Homo sapiens KIAA1958 Uncharacterized protein KIAA1958

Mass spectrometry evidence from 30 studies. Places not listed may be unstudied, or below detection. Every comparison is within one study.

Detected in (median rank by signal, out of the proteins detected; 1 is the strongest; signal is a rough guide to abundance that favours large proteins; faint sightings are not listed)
* blood serum [no. 250 of 510 (2 studies, 230 to 280)]
* blood plasma [no. 340 of 710 (2 studies, 330 to 340)]
* 2-cell embryo [no. 4200 of 6100 (1 study)]
* D283 Med cells [no. 5300 of 9600 (1 study)]
* iPSC-derived cardiomyocytes [no. 5200 of 8600 (2 studies, 3100 to 7400)]
* iPSC-derived neural cells [no. 5200 of 8300 (1 study)]
* SW480 cells [no. 5900 of 8500 (1 study)]
* HEK293 cells [no. 7500 of 11000 (1 study)]

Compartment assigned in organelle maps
* nucleus [NCI-H2009 cells, NCI-H727 cells, iNeurons]

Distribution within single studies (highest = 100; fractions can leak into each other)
* HCC1187 cells 100, SK-BR-3 cells 78, MCF7 cells 75, HCC70 cells 70, down to HCC1569 cells 49
* SUM185PE cells 100, HCC1599 cells 71, HCC2157 cells 49, MDA-MB-468 cells 46, down to HCC1937 cells 34

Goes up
* Ngn2-induced neurons (18 days) vs hiPSCs, in human hiPSC-derived Ngn2-induced neurons vs human hiPSCs: 5-fold (n=2)
* tamoxifen-resistant (TAMR) vs parental, both serum-starved and unstimulated, in human MCF7 breast cancer cells: 2.4-fold (n=3)
* day 3 vs day 0 of neuronal induction, 2D culture, in human ReNcell neural stem cells differentiated into neurons: 1.8-fold (n=2)
* temozolomide for 6 days vs untreated, in human U251 glioblastoma cells under continuous temozolomide treatment: 1.9-fold (n=5)

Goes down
* gefitinib (48 h) vs untreated, both with BCL6 siRNA, in human A431 epidermoid carcinoma cells: 1.5-fold (n=3)
* day 7 of neuronal induction vs undifferentiated iPSCs, in human iPSC-derived cells carrying doxycycline-inducible NGN2, cultured feeder-free: 2-fold (n=3)
* day 14 of neuronal induction vs undifferentiated iPSCs, in human iPSC-derived cells carrying doxycycline-inducible NGN2, cultured feeder-free: 1.9-fold (n=3)
* day 60 vs day 5 of maturation, wild type, in human iPSC-derived cardiomyocytes: quantified only in WT day 5 (n=3)
* day 60 vs day 5 of maturation, cTnC D65A mutant, in human iPSC-derived cardiomyocytes: quantified only in D65A day 5 (n=3)
* day 14 of neuronal differentiation vs undifferentiated iPSCs, in human KOLF2.1J iPSCs differentiated into neurons in culture: 1.5-fold (n=5)
* day 21 of neuronal differentiation vs undifferentiated iPSCs, in human KOLF2.1J iPSCs differentiated into neurons in culture: 2.8-fold (n=5)
* compound T (48 h) vs DMSO, in human LNCaP cells: 1.6-fold (n=3)
* hypoxia vs normoxia, both at pH 6.4, in human SW1222 colorectal cancer cells: 2.3-fold (n=3)

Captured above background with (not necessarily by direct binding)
* EZH2 ProtA-TurboID vs IgG control, after DMSO, in human NCI-H69 small cell lung cancer cells: 5-fold (n=3)
* SUMO2/3 pull-down vs IgG control pull-down, vehicle-treated, in RIME chromatin pull-downs from human VCaP cells: quantified only in SUMO DMSO vehicle (n=3)

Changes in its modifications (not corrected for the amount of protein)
* K110 acetylation (Q8N8K9): MS-275 (3 µM, 24 h) vs untreated, in human HAP1 cells: 1.7-fold higher (n=3)
* S195 phosphorylation (Q8N8K9): 10% serum (10 min) vs untreated, in human HepG2 cells: 49-fold higher (n=4)
* S291 phosphorylation (Q8N8K9): 10 µM ALGERNON (72 h) vs untreated, in human U251 glioblastoma cells: 1.7-fold lower (n=4)
* S97 phosphorylation (Q8N8K9): LB-100 (4 µM, 12 h) vs untreated, in human SW-480 colorectal adenocarcinoma cells: 2-fold lower (n=4)